# Akkermansia muciniphila glsA Glutaminase

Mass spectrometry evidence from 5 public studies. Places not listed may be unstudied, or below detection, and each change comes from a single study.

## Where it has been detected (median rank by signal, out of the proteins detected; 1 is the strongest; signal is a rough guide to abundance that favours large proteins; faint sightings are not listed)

* cultured cells; rank 300 of 1100 (4 studies, 95 to 500)

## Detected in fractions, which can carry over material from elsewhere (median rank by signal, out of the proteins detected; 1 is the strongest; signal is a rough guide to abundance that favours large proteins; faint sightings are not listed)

* cultured cells, EV-free supernatant; rank 23 of 1000 (1 study)

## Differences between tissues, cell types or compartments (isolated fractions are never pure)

* secreted fractions of Akkermansia muciniphila culture medium; extracellular vesicles vs EV-free supernatant: 240-fold lower (n=3)